# Herc3 – Hect domain and RLD 3 in Mus musculus

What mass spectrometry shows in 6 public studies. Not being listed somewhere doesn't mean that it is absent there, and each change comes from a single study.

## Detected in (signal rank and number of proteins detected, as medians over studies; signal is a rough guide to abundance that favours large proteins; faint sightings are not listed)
mini-oocytes	rank 3300 of 6000 (1 study)
hippocampal neurons	rank 5000 of 8000 (1 study)
cerebral cortex	rank 5300 of 8600 (1 study)
primary neurons	rank 6100 of 9200 (1 study)
liver	rank 7300 of 11000 (1 study)

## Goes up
postnatal day 10 vs day 5, in oocytes isolated from mouse ovaries: 2.4x (n=6)

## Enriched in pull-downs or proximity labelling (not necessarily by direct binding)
PSD95 intrabody-TurboID vs control TurboID, AppNL-G-F mice, 1 month, in biotinylated proteins captured from hippocampal CA1 pyramidal neurons of mice: quantified only in APP 1m PSD95 (n=4)